Homo sapiens FAM217B Protein FAM217B [Q9NTX9]

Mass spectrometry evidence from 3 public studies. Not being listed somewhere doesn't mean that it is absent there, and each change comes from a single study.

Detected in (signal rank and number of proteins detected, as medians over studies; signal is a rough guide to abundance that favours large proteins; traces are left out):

- A2780 cells  #1800 of 7300 (1 study)

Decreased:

- day 3 of neuronal differentiation vs undifferentiated iPSCs [human KOLF2.1J iPSCs differentiated into neurons in culture]: 8.2× (n=5)
- day 10 of neuronal differentiation vs undifferentiated iPSCs [human KOLF2.1J iPSCs differentiated into neurons in culture]: 3.1× (n=5)
- day 14 of neuronal differentiation vs undifferentiated iPSCs [human KOLF2.1J iPSCs differentiated into neurons in culture]: 5.2× (n=5)
- day 21 of neuronal differentiation vs undifferentiated iPSCs [human KOLF2.1J iPSCs differentiated into neurons in culture]: 3.6× (n=5)
- day 28 of neuronal differentiation vs undifferentiated iPSCs [human KOLF2.1J iPSCs differentiated into neurons in culture]: 3.7× (n=5)

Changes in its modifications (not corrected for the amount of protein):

- S366 phosphorylation (Q9NTX9): CT45 siRNA vs control siRNA, untreated [human 59M ovarian cancer cells]: 1.7× higher (n=4)